== G1T6X7 (Carboxylic ester hydrolase), Oryctolagus cuniculus ==

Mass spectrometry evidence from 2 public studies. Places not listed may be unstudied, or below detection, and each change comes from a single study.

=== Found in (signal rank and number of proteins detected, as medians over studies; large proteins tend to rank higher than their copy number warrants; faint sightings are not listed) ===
• liver (Oryctolagus cuniculus with Rabbit haemorrhagic disease virus)  rank 12 of 1200 (1 study)
• liver  rank 12 of 1100 (1 study)

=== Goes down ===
• 6 weeks after Schistosoma japonicum infection vs before infection, in serum of New Zealand rabbits depleted of albumin and IgG: 4.7-fold (n=3, technical repeats)